# 5574746 Complex I-49kD, Aedes aegypti [Q16Q68]

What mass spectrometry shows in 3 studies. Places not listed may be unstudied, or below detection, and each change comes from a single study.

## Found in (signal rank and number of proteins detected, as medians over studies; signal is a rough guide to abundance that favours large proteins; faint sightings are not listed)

midgut  #310 of 2900 (1 study)
adult female  #170 of 450 (1 study)
testis (Aedes aegypti with Wolbachia pipientis)  #600 of 2400 (1 study)